Streptomyces coelicolor SCO4436, Putative lyase

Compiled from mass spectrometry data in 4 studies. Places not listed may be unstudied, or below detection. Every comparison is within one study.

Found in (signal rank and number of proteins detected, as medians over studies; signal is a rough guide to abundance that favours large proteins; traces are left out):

• cultured cells [no. 1000 of 1800 (2 studies, 870 to 1200)]

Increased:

• Streptomyces coelicolor colonies grown on SFM agar; strain 9H1A vs wild type: 1.7x (n=3)
• Streptomyces coelicolor A3(2) scbA deletion strains grown on solid 79NG medium; atrA overexpression vs empty vector, both in scbA deletion strain, 27 h: 1.6x (n=3)